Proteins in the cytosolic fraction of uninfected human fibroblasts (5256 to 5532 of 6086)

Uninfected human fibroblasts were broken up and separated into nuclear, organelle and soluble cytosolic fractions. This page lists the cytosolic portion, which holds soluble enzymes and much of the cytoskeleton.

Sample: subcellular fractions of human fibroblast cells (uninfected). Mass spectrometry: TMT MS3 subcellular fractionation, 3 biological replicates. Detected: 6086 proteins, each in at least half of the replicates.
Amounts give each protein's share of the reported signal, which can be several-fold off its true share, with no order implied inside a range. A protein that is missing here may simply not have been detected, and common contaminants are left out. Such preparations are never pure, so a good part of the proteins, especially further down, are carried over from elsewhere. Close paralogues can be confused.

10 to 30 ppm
gene	protein_name	annotated_in
ABCB8	Mitochondrial potassium channel ATP-binding subunit	mitochondrion
ABCC5	ATP-binding cassette sub-family C member 5	basolateral cell membrane and Golgi
ABLIM1	Actin-binding LIM protein 1	cytoplasm and cytoskeleton
ACTR5	Actin-related protein 5	nucleus and cytoplasm
ADAM15	Disintegrin and metalloproteinase domain-containing protein 15	endomembrane system and cell junction
ADGRA2	Adhesion G protein-coupled receptor A2	cell membrane and cell projection
AGPAT4	1-acyl-sn-glycerol-3-phosphate acyltransferase delta	endoplasmic reticulum
AGPAT5	1-acyl-sn-glycerol-3-phosphate acyltransferase epsilon	endoplasmic reticulum and nucleus
ALG1	Chitobiosyldiphosphodolichol beta-mannosyltransferase	endoplasmic reticulum
ALG9	Alpha-1,2-mannosyltransferase ALG9	endoplasmic reticulum
ANTXR1	Anthrax toxin receptor 1	cell membrane and cell projection
APOBEC3G	DNA dC->dU-editing enzyme APOBEC-3G	cytoplasm and nucleus
ARL6IP4	ADP-ribosylation factor-like protein 6-interacting protein 4	nucleus and nucleolus
ATF2	Cyclic AMP-dependent transcription factor ATF-2	nucleus and cytoplasm
ATF6B	Cyclic AMP-dependent transcription factor ATF-6 beta	endoplasmic reticulum and nucleus
ATP5F1D	ATP synthase F(1) complex subunit delta, mitochondrial	mitochondrion
BCAM	Basal cell adhesion molecule	cell membrane
BCKDK	Branched-chain alpha-ketoacid dehydrogenase kinase	mitochondrion
BDH1	D-beta-hydroxybutyrate dehydrogenase, mitochondrial	mitochondrion
BET1	BET1 homolog	endoplasmic reticulum and Golgi
BLZF1	Golgin-45	Golgi and nucleus
BMPER	BMP-binding endothelial regulator protein	secreted
BOLA3	BolA-like protein 3	mitochondrion
BRD7	Bromodomain-containing protein 7	nucleus and chromosome
BRMS1L	Breast cancer metastasis-suppressor 1-like protein	nucleus
BTD	Biotinidase	secreted and extracellular space
BTG3	Protein BTG3	
C2CD2	C2 domain-containing protein 2	membrane
C2CD3	C2 domain-containing protein 3	cytoplasm and cytoskeleton
CA12	Carbonic anhydrase 12	membrane and cell membrane
CARNMT1	Carnosine N-methyltransferase	cytoplasm and cytosol
CAVIN2	Caveolae-associated protein 2	cytoplasm and cytosol
CCDC127	Coiled-coil domain-containing protein 127	
CCHCR1	Coiled-coil alpha-helical rod protein 1	cytoplasm and nucleus
CCM2	Cerebral cavernous malformations 2 protein	cytoplasm
CD47	Leukocyte surface antigen CD47	cell membrane
CDAN1	Codanin-1	cytoplasm and nucleus
CDCA7L	Cell division cycle-associated 7-like protein	cytoplasm and nucleus
CDKN1A	Cyclin-dependent kinase inhibitor 1	cytoplasm and nucleus
CENPI	Centromere protein I	nucleus and chromosome
CEP162	Centrosomal protein of 162 kDa	cytoplasm and cytoskeleton
CERS2	Ceramide synthase 2	endoplasmic reticulum
CHD7	Chromodomain-helicase-DNA-binding protein 7	nucleus and nucleolus
CHMP6	Charged multivesicular body protein 6	endomembrane system and endosome membrane
CIAO2A	Cytosolic iron-sulfur assembly component 2A	cytoplasm
CLOCK	Circadian locomoter output cycles protein kaput	nucleus and cytoplasm
CLSTN1	Calsyntenin-1	postsynaptic cell membrane and endoplasmic reticulum
CMC2	COX assembly mitochondrial protein 2 homolog	mitochondrion
COL16A1	Collagen alpha-1(XVI) chain	secreted and extracellular space
COLGALT2	Procollagen galactosyltransferase 2	endoplasmic reticulum
COMMD5	COMM domain-containing protein 5	cytoplasm and nucleus
COX19	Cytochrome c oxidase assembly protein COX19	cytoplasm and cytosol
COX7A2	Cytochrome c oxidase subunit 7A2, mitochondrial	mitochondrion
CTSK	Cathepsin K	lysosome and secreted
CXXC1	CXXC-type zinc finger protein 1	nucleus
DCAKD	Dephospho-CoA kinase domain-containing protein	
DENND6A	Protein DENND6A	recycling endosome and cytoplasm
DEPDC5	GATOR1 complex protein DEPDC5	lysosome and cytoplasm
DHRS7B	Dehydrogenase/reductase SDR family member 7B	endoplasmic reticulum
DHX34	Probable ATP-dependent RNA helicase DHX34	
DKK1	Dickkopf-related protein 1	secreted
DNAJB5	DnaJ homolog subfamily B member 5	
DOCK6	Dedicator of cytokinesis protein 6	cytoplasm and perinuclear region
DUSP11	RNA/RNP complex-1-interacting phosphatase	nucleus
DYSF	Dysferlin	cell membrane and sarcolemma
EAF1	ELL-associated factor 1	nucleus and cajal body
ELF1	ETS-related transcription factor Elf-1	nucleus
ENTPD6	Ectonucleoside triphosphate diphosphohydrolase 6	Golgi and secreted
EPC2	Enhancer of polycomb homolog 2	nucleus
EPHB2	Ephrin type-B receptor 2	cell membrane and cell projection
ETS2	Protein C-ets-2	nucleus
FAM162A	Protein FAM162A	mitochondrion
FAM204A	Protein FAM204A	
FASTKD5	FAST kinase domain-containing protein 5, mitochondrial	mitochondrion
FAT4	Protocadherin Fat 4	membrane
FBLN7	Fibulin-7	secreted and extracellular space
FCGRT	IgG receptor FcRn large subunit p51	cell membrane and endosome membrane
FDX1	Adrenodoxin, mitochondrial	mitochondrion
FOXJ3	Forkhead box protein J3	nucleus
FOXRED1	FAD-dependent oxidoreductase domain-containing protein 1	mitochondrion
GCAT	2-amino-3-ketobutyrate coenzyme A ligase, mitochondrial	mitochondrion and nucleus
GEN1	Flap endonuclease GEN homolog 1	nucleus
GFER	FAD-linked sulfhydryl oxidase ALR	mitochondrion and cytoplasm
GID4	Glucose-induced degradation protein 4 homolog	
GLRX5	Glutaredoxin-related protein 5, mitochondrial	mitochondrion
GMEB2	Glucocorticoid modulatory element-binding protein 2	nucleus and cytoplasm
GRAMD1A	Protein Aster-A	endoplasmic reticulum and cell membrane
GSE1	Genetic suppressor element 1	
GTF2H5	General transcription factor IIH subunit 5	nucleus and cytoplasm
GXYLT1	Glucoside xylosyltransferase 1	membrane
HABP2	Factor VII-activating protease	secreted
HDHD5	Haloacid dehalogenase-like hydrolase domain-containing 5	
HECW1	E3 ubiquitin-protein ligase HECW1	cytoplasm
HINT2	Adenosine 5'-monophosphoramidase HINT2	mitochondrion
HIRA	Protein HIRA	nucleus and pml body
HMG20A	High mobility group protein 20A	nucleus
IBA57	Iron-sulfur cluster assembly factor IBA57, mitochondrial	mitochondrion
IFFO2	Intermediate filament family orphan 2	
IGFBP6	Insulin-like growth factor-binding protein 6	secreted
INTS2	Integrator complex subunit 2	nucleus and cytoplasm
IRAK1	Interleukin-1 receptor-associated kinase 1	cytoplasm and nucleus
IRAK2	Interleukin-1 receptor-associated kinase-like 2	
ITGBL1	Integrin beta-like protein 1	secreted
JADE1	Protein Jade-1	nucleus and chromosome
KANSL3	KAT8 regulatory NSL complex subunit 3	nucleus and mitochondrion
KAZN	Kazrin	cytoplasm and cytoskeleton
KCTD17	BTB/POZ domain-containing protein KCTD17	cytoplasm
KDM6A	Lysine-specific demethylase 6A	nucleus
KHNYN	Protein KHNYN	
KLHDC10	Kelch domain-containing protein 10	nucleus and cytoplasm
KNOP1	Lysine-rich nucleolar protein 1	nucleus and nucleolus
KRIT1	Krev interaction trapped protein 1	cytoplasm and cytoskeleton
L1RE1	LINE-1 retrotransposable element ORF1 protein	nucleus and nucleolus
LENG9	Leukocyte receptor cluster member 9	
LGALS3BP	Galectin-3-binding protein	secreted and extracellular space
LRIG3	Leucine-rich repeats and immunoglobulin-like domains protein 3	cell membrane and cytoplasmic vesicle membrane
LRP2	Low-density lipoprotein receptor-related protein 2	apical cell membrane and endosome lumen
LTBP2	Latent-transforming growth factor beta-binding protein 2	secreted and extracellular space
MAP4K2	Mitogen-activated protein kinase kinase kinase kinase 2	cytoplasm and basolateral cell membrane
MARCHF5	E3 ubiquitin-protein ligase MARCHF5	mitochondrion and endoplasmic reticulum
MARCHF7	E3 ubiquitin-protein ligase MARCHF7	cytoplasm
MARK4	MAP/microtubule affinity-regulating kinase 4	cytoplasm and cytoskeleton
MATN2	Matrilin-2	secreted
MAU2	MAU2 chromatid cohesion factor homolog	nucleus and nucleoplasm
MBIP	MAP3K12-binding inhibitory protein 1	nucleus and cytoplasm
MBTPS1	Membrane-bound transcription factor site-1 protease	endoplasmic reticulum and Golgi
MED22	Mediator of RNA polymerase II transcription subunit 22	nucleus
MED30	Mediator of RNA polymerase II transcription subunit 30	nucleus
MEF2D	Myocyte-specific enhancer factor 2D	nucleus
MEX3D	RNA-binding protein MEX3D	cytoplasm and nucleus
MGAT5	Alpha-1,6-mannosylglycoprotein 6-beta-N-acetylglucosaminyltransferase A	Golgi and secreted
MIER2	Mesoderm induction early response protein 2	nucleus
MND1	Meiotic nuclear division protein 1 homolog	nucleus
MOB2	MOB kinase activator 2	nucleus and cytoplasm
MRM1	rRNA methyltransferase 1, mitochondrial	mitochondrion
MRM3	rRNA methyltransferase 3, mitochondrial	mitochondrion
MRPL40	Large ribosomal subunit protein mL40	mitochondrion
MRPL43	Large ribosomal subunit protein mL43	mitochondrion
MRPL57	Large ribosomal subunit protein mL63	mitochondrion
MRPS12	Small ribosomal subunit protein uS12m	mitochondrion
MRPS2	Small ribosomal subunit protein uS2m	mitochondrion
MTARC2	Mitochondrial amidoxime reducing component 2	mitochondrion and peroxisome
MTERF3	Transcription termination factor 3, mitochondrial	mitochondrion
MTFR1	Mitochondrial fission regulator 1	mitochondrion
MTHFSD	Methenyltetrahydrofolate synthase domain-containing protein	
MTNAP1	Mitochondrial nucleoid-associated protein 1	mitochondrion
N4BP2	NEDD4-binding protein 2	cytoplasm
NAALADL2	Inactive N-acetylated-alpha-linked acidic dipeptidase-like protein 2	membrane
NABP2	SOSS complex subunit B1	nucleus
NDUFA6	NADH dehydrogenase [ubiquinone] 1 alpha subcomplex subunit 6	mitochondrion
NDUFAF4	NADH dehydrogenase [ubiquinone] 1 alpha subcomplex assembly factor 4	mitochondrion and membrane
NDUFS5	NADH dehydrogenase [ubiquinone] iron-sulfur protein 5	mitochondrion
NEPRO	Nucleolus and neural progenitor protein	nucleus and nucleolus
NFRKB	Nuclear factor related to kappa-B-binding protein	nucleus
NGDN	Neuroguidin	nucleus and nucleolus
NKAP	NF-kappa-B-activating protein	nucleus
NOCT	Nocturnin	cytoplasm and nucleus
NR2F1	COUP transcription factor 1	nucleus
NRDE2	Nuclear exosome regulator NRDE2	nucleus and nucleolus
NUBPL	Iron-sulfur cluster transfer protein NUBPL	mitochondrion
OAS2	2'-5'-oligoadenylate synthase 2	cytoplasm and perinuclear region
OGFOD3	2-oxoglutarate and iron-dependent oxygenase domain-containing protein 3	membrane
OPLAH	5-oxoprolinase	cytoplasm and cytosol
ORC4	Origin recognition complex subunit 4	nucleus
OSTC	Oligosaccharyltransferase complex subunit OSTC	endoplasmic reticulum and membrane
PAN2	PAN2-PAN3 deadenylation complex catalytic subunit PAN2	cytoplasm and p-body
PCDH18	Protocadherin-18	cell membrane
PDSS2	All trans-polyprenyl-diphosphate synthase PDSS2	mitochondrion
PEX11B	Peroxisomal membrane protein 11B	peroxisome
PIGK	GPI-anchor transamidase	endoplasmic reticulum
PKP4	Plakophilin-4	cell junction and desmosome
PLAT	Tissue-type plasminogen activator	secreted and extracellular space
PLD1	Phospholipase D1	cytoplasm and perinuclear region
PLEKHO1	Pleckstrin homology domain-containing family O member 1	cell membrane and nucleus
POC1A	POC1 centriolar protein homolog A	cytoplasm and cytoskeleton
POLD4	DNA polymerase delta subunit 4	nucleus
POU2F1	POU domain, class 2, transcription factor 1	nucleus
PPL	Periplakin	cell junction and desmosome
PPP1R3D	Protein phosphatase 1 regulatory subunit 3D	
PPT2	Lysosomal thioesterase PPT2	lysosome
PRPF38A	Pre-mRNA-splicing factor 38A	nucleus
PRR14L	Protein PRR14L	
PTPRA	Receptor-type tyrosine-protein phosphatase alpha	cell membrane and cell junction
RAB27A	Ras-related protein Rab-27A	membrane and melanosome
RAB8A	Ras-related protein Rab-8A	cell membrane and Golgi
RABAC1	Prenylated Rab acceptor protein 1	cell membrane and cytoplasm
RANGRF	Ran guanine nucleotide release factor	nucleus and cytoplasm
RASGRF2	Ras-specific guanine nucleotide-releasing factor 2	cytoplasm and cell membrane
RBM23	Probable RNA-binding protein 23	nucleus
RCAN3	Calcipressin-3	
REEP4	Receptor expression-enhancing protein 4	endoplasmic reticulum
REPIN1	DNA-binding protein REPIN1	nucleus and cytoplasm
RGMB	Repulsive guidance molecule B	cell membrane and membrane raft
RHBDF1	Inactive rhomboid protein 1	endoplasmic reticulum and Golgi
RIC1	Guanine nucleotide exchange factor subunit RIC1	cytoplasm and cytosol
RNF146	E3 ubiquitin-protein ligase RNF146	cytoplasm and cytosol
RNF2	E3 ubiquitin-protein ligase RING2	nucleus and cytoplasm
RNF41	E3 ubiquitin-protein ligase NRDP1	
RUNX1	Runt-related transcription factor 1	nucleus
SALL1	Sal-like protein 1	nucleus
SAP30	Histone deacetylase complex subunit SAP30	nucleus
SAPCD2	Suppressor APC domain-containing protein 2	cytoplasm and nucleus
SCARA3	Scavenger receptor class A member 3	endoplasmic reticulum and Golgi
SCD5	Stearoyl-CoA desaturase 5	endoplasmic reticulum
SCO1	Protein SCO1 homolog, mitochondrial	mitochondrion
SERINC1	Serine incorporator 1	endoplasmic reticulum
SFR1	Swi5-dependent recombination DNA repair protein 1 homolog	nucleus
SGCB	Beta-sarcoglycan	cell membrane and sarcolemma
SH3RF3	E3 ubiquitin-protein ligase SH3RF3	
SHKBP1	SH3KBP1-binding protein 1	lysosome
SIDT2	SID1 transmembrane family member 2	lysosome and cell membrane
SIRPA	Tyrosine-protein phosphatase non-receptor type substrate 1	membrane
SIX5	Homeobox protein SIX5	cytoplasm and nucleus
SLC15A4	Solute carrier family 15 member 4	lysosome and endosome membrane
SLC25A10	Mitochondrial dicarboxylate carrier	mitochondrion
SLC35G2	Solute carrier family 35 member G2	cell membrane and cytoplasmic vesicle
SLC5A3	Sodium/myo-inositol cotransporter	apical cell membrane and basolateral cell membrane
SLC9A7	Sodium/hydrogen exchanger 7	Golgi and recycling endosome membrane
SP140L	Nuclear body protein SP140-like protein	
SPRYD4	SPRY domain-containing protein 4	
SSBP3	Single-stranded DNA-binding protein 3	nucleus
ST3GAL1	CMP-N-acetylneuraminate-beta-galactosamide-alpha-2,3-sialyltransferase 1	Golgi and secreted
STARD3	StAR-related lipid transfer protein 3	late endosome membrane
STK11IP	Serine/threonine-protein kinase 11-interacting protein	cytoplasm
SURF4	Surfeit locus protein 4	endoplasmic reticulum and Golgi
SYNGAP1	Ras/Rap GTPase-activating protein SynGAP	
SYTL2	Synaptotagmin-like protein 2	cytoplasm and cell membrane
TAF10	Transcription initiation factor TFIID subunit 10	nucleus
TAMM41	Phosphatidate cytidylyltransferase, mitochondrial	mitochondrion
TENT4A	Terminal nucleotidyltransferase 4A	cytoplasm and nucleus
THOC6	THO complex subunit 6	nucleus
TIMM10B	Mitochondrial import inner membrane translocase subunit Tim10 B	mitochondrion
TIMM8A	Mitochondrial import inner membrane translocase subunit Tim8 A	mitochondrion
TMED3	Transmembrane emp24 domain-containing protein 3	endoplasmic reticulum and Golgi
TMEM120A	Transmembrane protein 120A	cell membrane and nucleus
TMEM192	Transmembrane protein 192	lysosome and late endosome
TMEM200A	Transmembrane protein 200A	membrane
TMEM62	Transmembrane protein 62	membrane
TRAM1	Translocating chain-associated membrane protein 1	endoplasmic reticulum
TRAPPC14	Trafficking protein particle complex subunit 14	cytoplasm and cytoskeleton
TRERF1	Transcriptional-regulating factor 1	nucleus
TRIM41	E3 ubiquitin-protein ligase TRIM41	cytoplasm and nucleus
TUBE1	Tubulin epsilon chain	cytoplasm and cytoskeleton
TXNRD3	Thioredoxin reductase 3	cytoplasm and nucleus
TYW3	tRNA wybutosine-synthesizing protein 3 homolog	
USP54	Ubiquitin carboxyl-terminal hydrolase 54	
UST	Uronyl 2-sulfotransferase	Golgi
VEGFC	Vascular endothelial growth factor C	secreted
VEZT	Vezatin	cell membrane and cell projection
VPS13D	Intermembrane lipid transfer protein VPS13D	
WDR20	WD repeat-containing protein 20	cytoplasm and nucleus
XPA	DNA repair protein complementing XP-A cells	nucleus
XPR1	Solute carrier family 53 member 1	cell membrane
YIPF4	Protein YIPF4	Golgi
YIPF5	Protein YIPF5	endoplasmic reticulum and Golgi
ZBTB1	Zinc finger and BTB domain-containing protein 1	nucleus and nucleoplasm
ZDHHC17	Palmitoyltransferase ZDHHC17	Golgi and cytoplasmic vesicle membrane
ZFPM2	Zinc finger protein ZFPM2	nucleus
ZNF106	Zinc finger protein 106	nucleus and nucleolus
ZNF346	Zinc finger protein 346	nucleus and nucleolus
ZNF516	Zinc finger protein 516	nucleus
ZNF592	Zinc finger protein 592	nucleus
ZNF593	Zinc finger protein 593	nucleus and nucleolus
ZNF629	Zinc finger protein 629	nucleus
ZNF706	Zinc finger protein 706	cytoplasm and nucleus

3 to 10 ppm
gene_name	protein	annotated_in
ANAPC13	Anaphase-promoting complex subunit 13	nucleus
CENPT	Centromere protein T	nucleus and chromosome
ETV3	ETS translocation variant 3	nucleus
GTPBP6	Putative GTP-binding protein 6	
LTBP4	Latent-transforming growth factor beta-binding protein 4	secreted and extracellular space
PROCR	Endothelial protein C receptor	membrane
PSMG4	Proteasome assembly chaperone 4	
RGS19	Regulator of G-protein signaling 19	membrane
RSL24D1	Probable ribosome biogenesis protein RLP24	nucleus and nucleolus
SVEP1	Sushi, von Willebrand factor type A, EGF and pentraxin domain-containing protein 1	secreted and nucleus
TMEM126A	Transmembrane protein 126A	mitochondrion
TRIM11	E3 ubiquitin-protein ligase TRIM11	cytoplasm and nucleus